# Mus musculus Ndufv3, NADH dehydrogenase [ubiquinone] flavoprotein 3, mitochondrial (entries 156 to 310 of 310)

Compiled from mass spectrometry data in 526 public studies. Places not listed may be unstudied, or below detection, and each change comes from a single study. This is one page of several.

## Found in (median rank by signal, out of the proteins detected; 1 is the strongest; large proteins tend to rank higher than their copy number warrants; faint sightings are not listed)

• microglia  rank 2900 of 6100 (6 studies, 1400 to 3500)
• neural stem cells  rank 2400 of 4000 (1 study)
• Y1 cells  rank 2200 of 3400 (1 study)
• blood myeloid cells  rank 3000 of 6000 (1 study)
• neuroblastoma tumor  rank 3500 of 8200 (2 studies, 2800 to 4200)
• podocytes  rank 2800 of 5500 (2 studies, 730 to 4900)
• cortical cultures  rank 2500 of 4200 (1 study)
• dentate gyrus  rank 2400 of 3800 (2 studies, 2000 to 2800)
• Hepa 1-6 cells  rank 3100 of 6100 (2 studies, 1900 to 4200)
• small cell lung cancer cells  rank 3000 of 5700 (1 study)
• bone marrow-derived macrophages  rank 3100 of 6400 (4 studies, 2500 to 3700)
• dentate gyrus granule cell layer  rank 2400 of 3700 (1 study)
• ileum  rank 3100 of 6100 (1 study)
• Paneth cells  rank 2700 of 4600 (1 study)
• fibroblasts  rank 3200 of 6400 (2 studies, 3100 to 3300)
• testis  rank 3200 of 6600 (6 studies, 2000 to 5000)
• induced regulatory T cells  rank 2500 of 3800 (1 study)
• IMG microglial cells  rank 3500 of 7700 (2 studies, 2800 to 4300)
• calvaria  rank 2800 of 4600 (1 study)
• peritoneal macrophages  rank 3400 of 6800 (1 study)
• alveolar type 2 cells  rank 2500 of 3700 (1 study)
• embryonic stem cells  rank 3200 of 5900 (12 studies, middle half 2600 to 3700)
• sciatic nerve  rank 3200 of 5800 (2 studies, 2300 to 4100)
• pluripotent stem cells  rank 3500 of 7000 (1 study)
• intestinal crypts  rank 2700 of 4100 (1 study)
• pancreatic epithelial cells  rank 3200 of 5400 (1 study)
• cytotoxic T cells  rank 3600 of 6600 (1 study)
• hippocampal neurons  rank 3900 of 8000 (1 study)
• B cells  rank 3600 of 6800 (2 studies, 3200 to 4000)
• AML12 cells  rank 2800 of 4100 (3 studies, 1700 to 3600)
• peritoneal exudate cells  rank 3100 of 4700 (1 study)
• C2C12 cells  rank 3500 of 6100 (2 studies, 3100 to 3900)
• spermatocytes  rank 3800 of 7000 (1 study)
• splenic red pulp macrophages  rank 3600 of 6400 (1 study)
• MutuDC cells  rank 3800 of 6400 (1 study)
• RAW264.7 cells  rank 3500 of 5300 (3 studies, 3100 to 4200)
• LM3 cells  rank 3600 of 5800 (1 study)
• spinal cord stem cell cultures  rank 4300 of 7700 (1 study)
• posterior presomitic mesoderm  rank 4300 of 7400 (1 study)
• mini-oocytes  rank 4000 of 6000 (1 study)
• BV-2 cells  rank 4200 of 6200 (3 studies, 3900 to 4200)
• MH22a cells  rank 4300 of 6300 (1 study)
• anterior presomitic mesoderm  rank 4800 of 7500 (1 study)
• primary neurons  rank 5300 of 9200 (1 study)
• somites  rank 4900 of 7500 (1 study)
• embryo head  rank 4900 of 7400 (1 study)

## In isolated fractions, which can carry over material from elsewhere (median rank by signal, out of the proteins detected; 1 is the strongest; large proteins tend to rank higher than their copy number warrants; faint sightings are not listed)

• brown adipose tissue, mitochondria  rank 130 of 1100 (5 studies, 91 to 240)
• kidney, mitochondria  rank 180 of 1600 (1 study)
• heart, membranes  rank 310 of 3800 (2 studies, 280 to 350)
• heart, mitochondria  rank 150 of 820 (8 studies, middle half 130 to 180)
• striatum, synaptic membranes  rank 350 of 2400 (1 study)
• brain, mitochondria  rank 460 of 3100 (1 study)
• skeletal muscle, soluble fraction  rank 460 of 3100 (1 study)
• kidney, nuclear extract  rank 750 of 7200 (1 study)
• prostate dorsolateral lobe, extracellular matrix  rank 320 of 1200 (1 study)
• liver, mitochondria  rank 450 of 2100 (4 studies, 180 to 520)
• liver, membranes  rank 670 of 3500 (1 study)
• striatum, synaptosomes  rank 1200 of 7800 (1 study)
• brain microvessels, microvascular fragments  rank 1400 of 9100 (1 study)
• hippocampus, synaptosomes  rank 1400 of 6600 (2 studies, 570 to 2100)
• brain, synaptoneurosomes  rank 1100 of 4300 (1 study)
• bone marrow, cytoplasm  rank 1600 of 7300 (1 study)
• inferior colliculus, synaptosome-enriched P2 fraction  rank 1300 of 4700 (1 study)
• cerebral cortex, synaptoneurosomes  rank 1800 of 8600 (1 study)
• embryonic stem cells, nucleus  rank 1600 of 6700 (1 study)
• liver, nuclear extract  rank 1600 of 6500 (1 study)
• bone marrow, membranes  rank 2000 of 8500 (1 study)
• lung, nuclear extract  rank 2000 of 7400 (1 study)

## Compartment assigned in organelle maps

• mitochondrion  cortical neurons, primary neurons, liver, E14TG2a cells

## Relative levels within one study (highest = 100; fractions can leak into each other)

• heart mitochondria 100, kidney mitochondria 23, brown adipose tissue mitochondria 20, liver mitochondria 18
• right ventricle 100, left ventricle 67, left atrium 37, right atrium 32
• skeletal muscle 100, cerebellum 97, heart 43, telencephalon 38, down to liver 22
• kidney 100, brain 42, liver 16
• kidney 100, lung 45
• kidney 100, brain 64, liver 48
• heart 100, skeletal muscle 35, kidney 34, brain 16, down to lung 1
• dorsal spinal cord 100, dorsal root ganglion 74, sciatic nerve 19

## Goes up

• primary B cells from mouse lymph nodes | activated vs naive | 2.2× (n=3)
• splenic CD23+ B cells from mice, purified and stimulated in vitro | TLR9 ligand added vs none, in wild-type B cells stimulated with anti-IgM and anti-CD40 | 1.4× (n=4)
• splenic CD23+ B cells from mice, purified and stimulated in vitro | TLR9 ligand added vs none, in Rock1 knockout B cells stimulated with anti-IgM and anti-CD40 | 1.6× (n=4)
• B cells purified from lymph nodes of adult C57BL/6 mice | anti-IgM (40 h) vs naive | 1.9× (n=3)
• single pre-implantation mouse embryos | mTOR inhibitor (5 days) vs normal E4.5 | 2.3× (n=4)
• single pre-implantation mouse embryos | FOXO inhibitor vs none, both with L-carnitine under mTOR inhibitor for 5 days | 1.5× (n=5)
• brain of C57BL/6J mice | 4 weeks vs 1 week of age | 2.6× (n=9)
• mitochondria isolated from immortalized mouse brown adipocytes differentiated in culture | Mtch2 siRNA knockdown vs control siRNA | 1.8× (n=4)
• cultured Kras-driven mouse cancer cells (PMXS vector control line) | 24 h starvation vs untreated | 1.3× (n=3)
• mouse embryonic fibroblasts and early iPSC colonies during reprogramming with Yamanaka factors | CYLD-deficient vs wild-type, day 4 of reprogramming | 1.5× (n=3)
• kidney of C57BL/6J mice | 4 weeks vs 1 week of age | 3× (n=10)
• leukemia stem cell-enriched GFP+Kit+ bone marrow cells from mice transplanted with LSK cells transduced with an oncogene | AML1-ETO-driven vs MLL-AF9-driven leukemia | 3.6× (n=4)
• liver of male C57BL/6J mice | cold (5 °C) vs thermoneutral (30 °C), 3 weeks | 1.6× (n=8)
• oocyte-like cells (mini-oocytes) induced in culture from mouse embryonic stem cells vs fully grown oocytes collected from ovaries of mice | 4F mini-oocytes (day 21) vs in vivo fully grown oocytes | 1.7× (n=3)
• small intestinal crypts of young mice | dietary restriction vs ad libitum feeding | 1.5× (n=4)
• sorted male germ cells from mouse testis | zygotene vs leptotene spermatocytes | 1.5× (n=3)
• sorted male germ cells from mouse testis | early pachytene vs zygotene spermatocytes | 1.5× (n=3)
• subcutaneous white adipose tissue of male C57BL/6J mice | cold (5 °C) vs thermoneutral (30 °C), 3 weeks | 5.6× (n=5)
• white adipose tissue of mice | 5% protein vs 20% protein diet, both high-carbohydrate, wild type | 2.8× (n=4)

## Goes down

• primary B cells from mouse lymph nodes, activated in culture | LPS + IL-4 stimulation vs naive | quantified only in naive (n=3)
• CD19+ B cells sorted from lymph nodes of adult C57BL/6 mice | LPS and IL-4 (24 h) vs naive | quantified only in naive (n=3)
• CD8+ T cells from wild-type mice | CD3/CD28 stimulation for 48 h vs not stimulated, Foxk1 knockout | 2.4× (n=4)
• EpCAM+ colonic epithelial cells sorted from distal colon of C57BL/6 mice | wild-type C. rodentium-attached cells (6 dpi) vs uninfected | 1.8× (n=3)
• EpCAM+ colonic epithelial cells sorted from distal colon of C57BL/6 mice | CRM12 C. rodentium-attached cells (6 dpi) vs uninfected | 1.4× (n=3)
• mouse embryonic stem cells (E14TG2a) differentiated towards epiblast-like cells | 48 h of epiblast-like cell induction vs untreated | 2× (n=4)
• mouse embryonic stem cells (E14TG2a) differentiated towards epiblast-like cells | 72 h of epiblast-like cell induction vs untreated | 1.9× (n=4)
• epiblast-like cells differentiated for 48 h from mouse J1 embryonic stem cells vs naive mouse J1 embryonic stem cells cultured in 2i/LIF | epiblast-like cells (48 h differentiation) vs naive embryonic stem cells, both wild type | 2× (n=3)
• medium conditioned for 24 h by gonadal white adipose tissue adipocytes from high-fat-diet-fed mice | medium from Atg7 knockout adipocytes vs medium from wild type adipocytes, both on high-fat diet | 2.3× (n=4)
• ultrapure mitochondria isolated from hearts of 17-week-old mice | Ssbp1 knockout vs control | 2.4× (n=5)
• heart tissue of mice | heterozygous Chchd10 mutant knock-in vs wild type | 1.7× (n=4)
• heart of young mice | cardiac-specific Cox10 knockout vs wild type | 1.7× (n=5)
• heart tissue of mice | Barth syndrome model vs wild type, both given solvent | 2.2× (n=3)
• heart of mice fed regular chow or nicotinamide riboside chow | Taz knockout vs wild type, both on regular chow | 4.9× (n=6)
• left ventricular heart tissue of mice with cardiomyocyte-selective Rhot1/2 deletion or controls | cardiomyocyte Rhot1/2 knockout vs control, at 4 weeks of age | 1.8× (n=6)
• mouse Hepa1-6 hepatoma cells | 6-AN/Cys@ZIF-8 (24 h) vs untreated | 1.8× (n=4)
• kidney of adult mice | unilateral ureteral obstruction vs sham operation | 22× (n=5)
• kidney of male mice | ischemia-reperfusion injury vs sham, both on methionine-deprived diet | 4.3× (n=3)
• mitochondria isolated from liver of adult C3H/HeJ mice | DEN-induced tumor vs saline-treated liver | 1.6× (n=8)
• mitochondria isolated from liver of adult C3H/HeJ mice | DEN-induced tumor vs nontumor tissue of DEN-treated mice | 2.8× (n=9)
• liver of mice | HPRT1 DsiRNA lipid nanoparticles vs no lipid nanoparticles, LDLR knockout | 2.9× (n=3)
• liver tissue of adult male C57BL/6N mice on a chow diet | IMT vs vehicle, both on a chow diet | 3.5× (n=3)
• liver tissue of adult male C57BL/6N mice on a high-fat diet | IMT vs vehicle, both on a high-fat diet | 3.7× (n=3)
• ultrapure mitochondria isolated from liver of adult male C57BL/6N mice on a chow diet | IMT vs vehicle, both on a chow diet | 2.9× (n=3)
• ultrapure mitochondria isolated from liver of adult male C57BL/6N mice on a high-fat diet | IMT vs vehicle, both on a high-fat diet | 4× (n=3)
• liver of mice | liver-specific Lonp1 knockout vs wild type | 3.9× (n=3)
• cytoplasmic fraction of livers from 3-month-old C57BL/6 mice | hepatocyte-specific Atg7 knockout vs control | 2.2×
• mouse macrophages in culture | Neisseria OMVs (50 µg/mL, 24 h) vs PBS | 3.2× (n=3)
• allograft tumors of mouse melanoma cells grown in C57BL/6 mice | Ndufs4 knockout vs non-targeting control | 1.8× (n=4)
• primary hepatocytes isolated from liver of adult male C57BL/6NTac mice and 2D-cultured vs liver of adult male C57BL/6NTac mice | 24 h 2D culture of primary hepatocytes vs whole liver | 2.5× (n=8)
• right ventricle of mice | Pkp2 conditional knockout vs control | 2.3× (n=5)
• laser-microdissected type I fibers of soleus and tibialis anterior muscle from mice | homozygous R349P desmin knock-in vs wild type, type I fibers | 2.4× (n=3)
• laser-microdissected type IIa fibers of soleus and tibialis anterior muscle from mice | homozygous R349P desmin knock-in vs wild type, type IIa fibers | 1.7× (n=3)
• striatum of 30-week-old male mice | PolgA mtDNA mutator vs wild type, both sedentary | 1.4× (n=4)
• subcutaneous white adipose tissue of adult male C57BL/6 mice | high-fat diet vs control diet | 2.4× (n=6)

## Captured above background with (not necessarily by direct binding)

• streptavidin pull-downs of TurboID-biotinylated proteins from hippocampus-cortex of adult C57BL/6J mice expressing TurboID in neurons after 5 days of biotin in drinking water | BIN1 isoform 1-TurboID vs cytosolic TurboID proximity labeling | 2.8× (n=9)

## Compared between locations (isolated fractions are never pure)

• Mus musculus brain | MDVs vs parental mitochondria, PINK1 wild-type | 3.2× higher (n=3)
• Mus musculus brain | MDVs vs parental mitochondria, PINK1 knockout | 2.3× higher (n=3)
• Mus musculus | isolated brain endothelial cells vs full brain tissue | 1.6× lower (n=4)
• Mus musculus | GFP-positive interneurons vs GFP-negative cells, both sham | 1.6× higher (n=6)
• Mus musculus mitochondria | heart vs brown adipose tissue | 5.3× higher (n=5)
• Mus musculus | kidney vs brain | 2.3× higher (n=2)
• Mus musculus | kidney vs brain | 1.5× higher (n=2)
• Mus musculus nuclear extract | kidney vs liver, ZT4 | 2.8× higher (n=3)
• Mus musculus nuclear extract | kidney vs liver, ZT7 | 6.3× higher (n=3)
• heart tissue of mice | left atrium vs left ventricle | 1.8× lower (n=3)
• Mus musculus mitochondria | liver vs heart | 4.8× lower (n=5)
• Mus musculus | liver vs brain | 2.6× lower (n=2)
• Mus musculus | liver vs brain | 1.3× lower (n=2)
• Mus musculus | lung vs kidney | 2.3× lower (n=3)
• Mus musculus membranes | lung vs liver | 2.3× lower (n=3)
• Mus musculus nuclear extract | lung vs liver, ZT7 | 4.1× higher (n=3)
• heart tissue of mice | right atrium vs right ventricle | 3.2× lower (n=3)
• Mus musculus | epithelial cell-enriched fraction vs whole jejunum tissue | 1.8× higher (n=9)

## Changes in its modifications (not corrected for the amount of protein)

• S101 phosphorylation (Q8BK30): mouse 3T3-L1 adipocytes differentiated in culture | chronic insulin vs untreated, both insulin-stimulated | 1.8× higher (n=4)
• S101 phosphorylation (Q8BK30): mouse Ba/F3 pro-B cells expressing JAK2 | JAK2 V617F vs wild-type JAK2, both untreated | quantified only in WT untreated (n=4)
• S101 phosphorylation (Q8BK30): mouse Ba/F3 pro-B cells expressing JAK2 | EPO vs untreated, wild-type JAK2 | quantified only in WT untreated (n=4)
• S101 phosphorylation (Q8BK30): mouse NMuMG mammary epithelial cells stably expressing the indicated construct | Fgfr2 lacking exon 18 overexpression vs GFP | 1.7× lower (n=4)
• S101 phosphorylation (Q8BK30): mouse NMuMG mammary epithelial cells stably expressing the indicated construct | Fgfr2 lacking exon 18 vs full-length Fgfr2 | 1.7× lower (n=4)